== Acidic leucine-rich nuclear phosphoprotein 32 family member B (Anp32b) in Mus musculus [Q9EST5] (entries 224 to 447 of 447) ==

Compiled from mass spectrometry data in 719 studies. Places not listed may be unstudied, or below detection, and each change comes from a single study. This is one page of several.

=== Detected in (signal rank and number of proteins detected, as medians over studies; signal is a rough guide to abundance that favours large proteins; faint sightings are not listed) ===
  skin fibroblasts; no. 1300 of 5400 (1 study)
  spinal cord neural stem cells; no. 1300 of 5400 (1 study)
  liver; no. 1300 of 5100 (74 studies, middle half 1000 to 1800)
  hippocampal CA pyramidal cell layer; no. 1100 of 3800 (1 study)
  brown adipose tissue; no. 1300 of 5000 (8 studies, middle half 950 to 2000)
  muscle satellite cells; no. 940 of 2700 (1 study)
  colon crypt stem cells; no. 740 of 1600 (1 study)
  tear fluid; no. 610 of 1100 (1 study)
  B16-F10 cells; no. 1600 of 7400 (1 study)
  lymph node T cells; no. 1600 of 7000 (1 study)
  retinal progenitor cells; no. 1300 of 4700 (1 study)
  abscess interface (Mus musculus with Staphylococcus aureus); no. 900 of 2200 (1 study)
  reticulocytes; no. 860 of 2000 (1 study)
  suprachiasmatic nucleus; no. 750 of 1500 (1 study)
  tendon; no. 1100 of 3000 (2 studies, 630 to 1500)
  cecum; no. 1300 of 4200 (1 study)
  TtT/GF cells; no. 890 of 2000 (1 study)
  blood plasma; no. 660 of 1100 (1 study)
  RIL-175 cells; no. 880 of 1900 (1 study)
  saliva; no. 1100 of 2700 (1 study)
  submandibular gland; no. 1300 of 3900 (1 study)
  kidney; no. 1500 of 5100 (21 studies, middle half 1100 to 1800)
  striatum; no. 1700 of 6500 (5 studies, 990 to 5400)
  rectus femoris muscle; no. 1100 of 2700 (1 study)
  hippocampal neurons; no. 1800 of 7300 (2 studies, 1500 to 2200)
  bone marrow-derived dendritic cells (Mus musculus with Murine coronavirus); no. 1100 of 2600 (1 study)
  hepatocellular carcinoma tumor; no. 720 of 1100 (1 study)
  small intestine epithelium; no. 1400 of 4200 (2 studies)
  type II pneumocytes; no. 870 of 1600 (1 study)
  circle of Willis; no. 1400 of 4000 (1 study)
  colon absorptive progenitor cells; no. 890 of 1600 (1 study)
  left atrium; no. 1600 of 5300 (2 studies, 1300 to 1900)
  trachea; no. 790 of 1300 (1 study)
  left ventricle; no. 1500 of 4900 (4 studies, 960 to 1900)
  kidney glomerulus; no. 2100 of 8800 (1 study)
  nucleus accumbens; no. 1600 of 5400 (1 study)
  kidney (Mus musculus with Mouse kidney parvovirus); no. 1000 of 2100 (1 study)
  alveolar type 2 cells; no. 1400 of 3700 (1 study)
  aortic root; no. 1100 of 2400 (1 study)
  heart; no. 1500 of 4400 (25 studies, middle half 1200 to 1900)
  hepatocytes; no. 1500 of 3900 (5 studies, 280 to 2100)
  cortical neurons (Mus musculus with West Nile virus); no. 1600 of 4800 (1 study)
  dentate gyrus; no. 1500 of 3800 (2 studies, 1100 to 1900)
  cortical neurons; no. 1800 of 5500 (7 studies, 990 to 2900)
  blood basophils; no. 1500 of 3700 (1 study)
  colon enterocytes; no. 940 of 1500 (1 study)
  Th2 cells; no. 2100 of 7200 (2 studies, 150 to 4000)
  EpH4 cells; no. 1000 of 1800 (1 study)
  olfactory bulb; no. 1500 of 3600 (3 studies, 500 to 2100)
  right atrium; no. 1900 of 5500 (2 studies, 1800 to 1900)
  pancreatic ductal adenocarcinoma xenograft (Homo sapiens with Mus musculus); no. 1300 of 2800 (1 study)
  colonic mucus; no. 1000 of 1500 (1 study)
  cortical astrocytes; no. 1600 of 3900 (2 studies, 730 to 2600)
  gastrocnemius muscle; no. 1500 of 3400 (5 studies, 630 to 2100)
  primary neurons; no. 2500 of 9200 (1 study)
  intestinal crypts; no. 1600 of 3800 (2 studies, 1600 to 1700)
  cortico-hippocampal neurons; no. 1700 of 3800 (1 study)
  heart left ventricle; no. 1900 of 4600 (4 studies, 900 to 3200)
  brainstem; no. 2000 of 5000 (2 studies, 850 to 3100)
  B16 cells; no. 2100 of 5600 (1 study)
  right ventricle; no. 2000 of 4900 (3 studies, 950 to 2100)
  spinal cord; no. 1600 of 3400 (4 studies, 760 to 2600)
  hypothalamus; no. 2300 of 6700 (4 studies, 1400 to 3400)
  Hoxb8-FL cells; no. 1400 of 2600 (1 study)
  kidney tubules; no. 2200 of 6100 (2 studies, 2000 to 2400)
  forebrain excitatory neurons; no. 2000 of 4700 (1 study)
  brain; no. 2200 of 5700 (36 studies, middle half 1500 to 2600)
  cerebrospinal fluid; no. 1400 of 2200 (3 studies, 1300 to 1400)
  colon epithelial cells; no. 2000 of 4700 (5 studies, 480 to 4900)
  cardiac endothelial cells; no. 1400 of 2100 (1 study)
  hippocampus; no. 2400 of 5500 (21 studies, middle half 1300 to 2800)
  sperm; no. 2100 of 4200 (1 study)
  lung fibroblasts; no. 2800 of 7100 (1 study)
  corpus callosum; no. 2400 of 5100 (2 studies, 1500 to 3200)
  LLC cells; no. 2500 of 5500 (1 study)
  muscle; no. 2000 of 3500 (1 study)
  E0771 cells; no. 2700 of 6000 (1 study)
  embryo head; no. 3200 of 7400 (1 study)
  KPK cells; no. 2200 of 3700 (1 study)
  prefrontal cortex; no. 3100 of 6200 (3 studies, 2500 to 4000)
  diaphragm; no. 3200 of 6100 (1 study)
  liver sinusoidal endothelial cells; no. 3400 of 6500 (1 study)
  cortex; no. 2900 of 4200 (3 studies, 1200 to 3900)
  spinal cord stem cell cultures; no. 3300 of 4900 (1 study)
  forebrain; no. 4200 of 7600 (1 study)
  ML-1 cells; no. 4200 of 7000 (1 study)
  cardiomyocytes; no. 3800 of 5800 (2 studies, 3400 to 4200)
  colon epithelium (Mus musculus with Citrobacter rodentium); no. 4200 of 6300 (1 study)
  thalamus; no. 5500 of 8800 (1 study)

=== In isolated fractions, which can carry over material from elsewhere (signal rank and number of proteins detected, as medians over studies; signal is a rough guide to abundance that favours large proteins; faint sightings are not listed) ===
  bone marrow, cytoplasm; no. 150 of 7300 (1 study)
  embryonic stem cells, chromatin; no. 170 of 3400 (4 studies, 10 to 250)
  MIN6 cells, extracellular vesicles; no. 96 of 1100 (1 study)
  bone marrow, membranes; no. 290 of 8500 (1 study)
  3T3-J2 fibroblasts, culture medium; no. 110 of 1100 (1 study)
  stem cells, chromatin; no. 230 of 4300 (1 study)
  C2C12 cells, cytoplasm; no. 330 of 6900 (1 study)
  iKras PDAC cells, RNA-bound proteins (OOPS interface); no. 210 of 2200 (1 study)
  brain, RNA-bound proteins (XRNAX); no. 120 of 670 (1 study)
  epiblast stem cells, chromatin; no. 310 of 4000 (1 study)
  embryonic stem cells, cytosol; no. 290 of 3300 (1 study)
  early differentiated embryonic stem cells, chromatin; no. 330 of 4200 (1 study)
  frontal cortex, synaptosomes; no. 280 of 3000 (1 study)
  small intestinal epithelial cells, cytosol; no. 400 of 4900 (1 study)
  embryonic stem cells, nucleus; no. 440 of 5400 (2 studies, 280 to 600)
  lung, nuclear extract; no. 530 of 7400 (1 study)
  pluripotent stem cells, chromatin; no. 510 of 5600 (1 study)
  brain microvessels, microvascular fragments; no. 700 of 9100 (1 study)
  E0771 LM2 cells, plasma membrane; no. 460 of 3300 (1 study)
  gonadal white adipocytes, culture medium; no. 680 of 6900 (1 study)
  cytotoxic T cells, culture medium; no. 260 of 1000 (1 study)
  retina outer nuclear layer, outer nuclear layer; no. 460 of 3200 (1 study)
  Neuro-2a cells, soluble fraction; no. 300 of 1300 (1 study)
  cancer-associated fibroblasts, culture medium; no. 490 of 3400 (1 study)
  8661 pancreatic cancer cells, culture medium; no. 430 of 2600 (1 study)
  bone marrow neutrophils, neutrophil extracellular traps; no. 620 of 4600 (1 study)
  kidney, nuclear extract; no. 810 of 7200 (1 study)
  mesothelial cells, cytosol; no. 640 of 4200 (1 study)
  cytotoxic T cells, extracellular vesicles; no. 400 of 1500 (1 study)
  bone marrow-derived macrophages, culture medium; no. 350 of 1200 (1 study)
  liver, nuclear extract; no. 830 of 6500 (1 study)
  hepatic stellate cells, cytosol; no. 620 of 3100 (1 study)
  embryonic fibroblasts, membranes; no. 670 of 3700 (1 study)
  embryonic stem cells, nuclear extract; no. 580 of 2700 (1 study)
  9091 pancreatic cancer cells, culture medium; no. 580 of 2700 (1 study)
  liver, pericentric heterochromatin; no. 560 of 2100 (1 study)
  liver, nucleus; no. 640 of 2800 (1 study)
  brown adipocytes, mitochondria; no. 700 of 3200 (1 study)
  brain endothelial cells, extracellular vesicles; no. 900 of 4900 (1 study)
  bone marrow neutrophils, neutrophil extracellular traps (Mus musculus with SFTS virus); no. 980 of 4200 (1 study)
  striatum, synaptosomes; no. 1500 of 7800 (1 study)
  hippocampus, cytosol; no. 1500 of 7800 (1 study)
  cerebral cortex, cytosol; no. 1500 of 8200 (1 study)
  T-cell blasts, exosomes; no. 1000 of 3500 (1 study)
  cortical neuron soma, soma; no. 1400 of 5800 (1 study)
  retina, membranes; no. 1200 of 4200 (1 study)
  small intestinal epithelial cells, membranes; no. 1900 of 6400 (1 study)

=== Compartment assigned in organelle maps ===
  cytosol (UniProt gives nucleus); RAW264.7 cells
  cytoplasm (UniProt gives nucleus); liver

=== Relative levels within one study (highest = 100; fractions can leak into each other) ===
  thymus 100, spleen 51, lung 9
  microglia 100, BV-2 cells 53, cultured microglia 46
  cerebellum 100, hippocampus 63, cerebral cortex 49
  bone marrow 100, spleen 86, large intestine 49, small intestine 35, down to heart 12
  paw skin 100, dorsal root ganglion 45, sciatic nerve 44, dorsal spinal cord 15
  fractions of neural stem cells: cytosol 100, whole 56, nucleus 8
  cerebellum 100, olfactory bulb 77, frontal cortex 45, hippocampus 45, down to striatum 27
  fractions of 4T1 cells: small extracellular vesicles 100, large extracellular vesicles 71, blebbisomes 50, 2800 g pellet 23, down to motile vesicles 8

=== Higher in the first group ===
  blastocysts from C57BL/6J female x PWK/PhJ male mice, cultured in vitro from 8-cell embryos vs full-grown oocytes of C57BL/6J female mice; blastocyst vs full-grown oocyte: 2.7× (n=2)
  cochleae of male BALB/c mice vs cochleae of adult male BALB/c mice; neonatal vs normal-hearing adult: 8.7× (n=3)
  corpus callosum of mice; lysolecithin lesion at 14 dpi vs no injection: 1.7× (n=5)
  mouse embryonic fibroblasts and early iPSC colonies during reprogramming with Yamanaka factors; day 3 vs day 0 of reprogramming, wild-type: 2.3× (n=3)
  heart tissue of mice; heterozygous Chchd10 mutant knock-in vs wild type: 1.5× (n=4)
  kidney of adult mice; unilateral ureteral obstruction vs sham operation: 3.3× (n=5)
  mouse kidney medullary (KM) cells; ethanol vs untreated, in wild-type cells: 1.5× (n=3)
  left ventricle of adult mice; chronic hypoxia added to high-fat diet and L-NAME vs high-fat diet and L-NAME alone: 1.5× (n=5)
  liver of BALB/c nude mice; SEKI melanoma xenograft cachexia vs tumour-free controls, females: 1.3× (n=2)
  liver of mice; liver-specific Lonp1 knockout vs wild type: 1.5× (n=3)
  pancreas of mice; cerulein-induced acute pancreatitis vs sham: 1.5× (n=6)
  microvesicles isolated from culture medium of mouse RAW 264.7 macrophages; Mycobacterium abscessus infection vs uninfected: 1.7× (n=3)
  mouse RAW 264.7 macrophage cells; LPS (24 h) vs untreated: 1.7× (n=3)
  right ventricle of mice; Pkp2 conditional knockout vs control: 1.6× (n=5)
  sciatic nerve of 4-week-old male mice; spared nerve injury vs sham surgery, 14 days after: 1.7× (n=6)
  tears of adult female mice; corneal abrasion (18 h) vs basal, in Pax6+/+ mice: 1.7× (n=5)
  tears of adult male mice; corneal abrasion (18 h) vs basal, in Pax6+/+ mice: 3.8× (n=5)
  testes of adult mice; Mov10l1 conditional knockout vs littermate control: 1.7× (n=5)

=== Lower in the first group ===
  B cells purified from lymph nodes of adult C57BL/6 mice; anti-CD40 + IL-4 (40 h) vs naive: 2.5× (n=3)
  B cells purified from lymph nodes of adult C57BL/6 mice; anti-IgM + anti-CD40 + IL-4 (40 h) vs naive: 1.7× (n=3)
  B cells purified from lymph nodes of adult C57BL/6 mice; anti-IgM + IL-4 (40 h) vs naive: 2.1× (n=3)
  brain of C57BL/6J mice; 4 weeks vs 1 week of age: 2× (n=9)
  primary CD4+ T cells from mice transduced with an empty vector; CD3/CD28 activation for 48 h vs non-stimulated, empty vector: 1.6× (n=4)
  decellularized extracellular matrix of colon from mice; DSS colitis day 80 vs healthy: 2.2× (n=5)
  EpCAM+ colonic epithelial cells sorted from distal colon of C57BL/6 mice; CRM12 C. rodentium-attached cells (6 dpi) vs uninfected: 1.6× (n=3)
  mouse embryonic fibroblasts and early iPSC colonies during reprogramming with Yamanaka factors; CYLD-deficient vs wild-type, day 3 of reprogramming: 1.8× (n=3)
  mouse embryonic fibroblasts and early iPSC colonies during reprogramming with Yamanaka factors; CYLD-deficient vs wild-type, day 4 of reprogramming: 1.7× (n=3)
  inguinal white adipose tissue of adult male C57BL/6J mice; high-fat diet-induced obesity vs chow-fed control: quantified only in chow control (n=5)
  kidney of C57BL/6J mice; 4 weeks vs 1 week of age: 2.5× (n=10)
  liver of C57BL/6J mice; 4 weeks vs 1 week of age: 1.9× (n=10)
  mouse embryonic fibroblast (MEF) cells; osmotic stress (sucrose 450 mosm/L, 24 h) vs control medium, both mock transfected: 1.6× (n=5)
  mouse embryonic fibroblast (MEF) cells; osmotic stress (sucrose 450 mosm/L, 24 h) vs control medium, both Bpgm knockdown: 1.7× (n=5)
  SILAC heavy-labelled mouse MIN6 insulinoma cells; lean-mouse adipocyte EVs (ultracentrifugation) vs vehicle: 2.1× (n=4)
  mouse NIH-3T3 fibroblasts; valinomycin with oleic acid vs valinomycin alone: 1.8× (n=3)
  sciatic nerve of C57BL/6J mice; 14-week-old vs 4-week-old females: 1.5× (n=3)

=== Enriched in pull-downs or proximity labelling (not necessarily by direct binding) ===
  streptavidin pull-downs of biotin-tetrazine clicked proteins from mouse DC2.4 dendritic cells; 10 µM sterculic acid vs vehicle, no LPS: 2.1× (n=3)
  streptavidin pull-downs of biotin-tetrazine clicked proteins from mouse DC2.4 dendritic cells; 10 µM sterculic acid vs vehicle, both after 100 ng/mL LPS for 24 h: 3.4× (n=3)
  streptavidin pull-downs after antibody-targeted ProtA-Turbo biotinylation in mouse embryonic stem cells; H3K9me3-targeted ProtA-Turbo vs IgG-targeted control, in Suv39h1/2 double knockout cells: quantified only in KO H3K9me3 (n=3)
  anti-FLAG pull-downs from crosslinked chromatin of mouse embryonic stem cells; Morc3-3xFLAG pull-down vs untagged control pull-down: quantified only in Morc3-FLAG (n=3)
  anti-FLAG pull-downs from crosslinked chromatin of mouse embryonic stem cells; wild-type Morc3-3xFLAG rescue pull-down vs untagged control pull-down: quantified only in Morc3 wt rescue (n=3)
  anti-TET1 ChIP-MS pull-downs from mouse embryonic stem cells grown in serum plus LIF; TET1 pull-down from wild-type cells vs Tet1 knockout cells: 2.2× (n=3)
  chromatin immunoprecipitates from formaldehyde-crosslinked lung of C57BL/6N mice; BMAL1 pull-down vs IgG control, ZT4: quantified only in BMAL1 ZT4 (n=3)
  chromatin immunoprecipitates from formaldehyde-crosslinked lung of C57BL/6N mice; CLOCK pull-down vs IgG control, ZT4: quantified only in CLOCK ZT4 (n=3)
  chromatin immunoprecipitates from formaldehyde-crosslinked lung of C57BL/6N mice; BMAL1 pull-down vs IgG control, ZT7: quantified only in BMAL1 ZT7 (n=3)
  chromatin immunoprecipitates from formaldehyde-crosslinked lung of C57BL/6N mice; CLOCK pull-down vs IgG control, ZT7: quantified only in CLOCK ZT7 (n=3)
  anti-FLAG pull-downs from nuclear extracts of mouse P19 cells expressing Trnp1; FLAG-Trnp1 pull-down vs untagged Trnp1 control: 47× (n=3)
  anti-CHD1 pull-downs of crosslinked chromatin from mouse prostate adenocarcinoma epithelial cells vs anti-IgG pull-downs of crosslinked chromatin from mouse prostate adenocarcinoma epithelial cells; CHD1 antibody pull-down vs IgG control pull-down: 4.1× (n=2)

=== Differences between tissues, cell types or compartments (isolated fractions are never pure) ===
  extracellular vesicles from mouse 4T1 breast cancer cells; MoVes vs small EVs: 10× lower (n=3)
  extracellular vesicles from mouse 4T1 breast cancer cells; MoVes vs large EVs: 9.5× lower (n=3)
  Mus musculus; brain capillary fraction vs whole brain lysate: 1.6× lower (n=4)
  Mus musculus; isolated brain endothelial cells vs full brain tissue: 3.6× higher (n=4)
  Mus musculus synaptic membranes; cerebellum vs hippocampus, males: 2.2× higher (n=4)
  Mus musculus; cerebellum vs frontal cortex: 2× higher (n=8)
  Mus musculus; secretory progenitors and deep crypt secretory cells vs stem cells: 1.9× lower (n=3)
  Mus musculus; dentate gyrus granule cells vs CA pyramidal cells: 2.6× higher (n=2)
  Mus musculus; dorsal spinal cord vs dorsal root ganglia: 3× lower (n=6)
  Mus musculus; kidney vs brain: 1.5× higher (n=2)
  Mus musculus; liver vs brain: 1.4× higher (n=2)
  Mus musculus; lung vs kidney: quantified only in lung (n=3)
  Mus musculus nuclear extract; lung vs liver, ZT7: 2.6× higher (n=3)
  mouse neural stem cells; nucleus vs whole cell input: 6.9× lower (n=4)
  mouse neural stem cells; nucleus vs cytosol: 12× lower (n=4)
  Mus musculus; preCFU-E vs preMegE, both wild type: 1.7× lower (n=3)
  Mus musculus; outer nuclear layer vs photoreceptor segments, in control mice: 5.4× higher (n=6)
  Mus musculus; epithelial cell-enriched fraction vs whole jejunum tissue: 1.7× lower (n=9)
  Mus musculus T-cell blasts; TIS vs parental cell lysate: 11× lower (n=3)
  Mus musculus T-cell blasts; exosomes vs parental cell lysate: 4.7× lower (n=3)
  Mus musculus T-cell blasts; TIS vs parental cell lysate: 5.4× lower (n=3)
  Mus musculus T-cell blasts; exosomes vs parental cell lysate: 4× lower (n=3)
  soleus muscle of mice, dissected into parts; tendon vs muscle-tendon junction: 2× higher (n=4)
  Mus musculus; thymus vs spleen: 1.7× higher (n=3)

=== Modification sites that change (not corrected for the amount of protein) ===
  S72 phosphorylation (Q9EST5): mouse Ba/F3 pro-B cells expressing JAK2; JAK2 V617F vs wild-type JAK2, both untreated: quantified only in V617F untreated (n=4)
  S96 phosphorylation (Q9EST5): mouse 3T3-L1 adipocytes differentiated in culture; TNF vs untreated, both insulin-stimulated: 1.5× higher (n=4)
  S96 phosphorylation (Q9EST5): mouse Ba/F3 pro-B cells expressing JAK2; EPO vs untreated, wild-type JAK2: 3.2× higher (n=4)
  S96 phosphorylation (Q9EST5): mouse Ba/F3 pro-B cells expressing JAK2; ruxolitinib and EPO vs EPO alone, wild-type JAK2: 3.4× lower (n=4)
  S96 phosphorylation (Q9EST5): mouse Ba/F3 pro-B cells expressing JAK2 V617F; MEK inhibitor vs DMSO: 3.4× lower (n=4)
  S96 phosphorylation (Q9EST5): mouse Ba/F3 pro-B cells expressing JAK2 V617F; Ybx1 shRNA knockdown vs non-targeting shRNA: 3.7× higher (n=4)
  T265 phosphorylation (Q9EST5): mouse Ba/F3 pro-B cells expressing JAK2; JAK2 V617F vs wild-type JAK2, both untreated: 1.6× lower (n=4)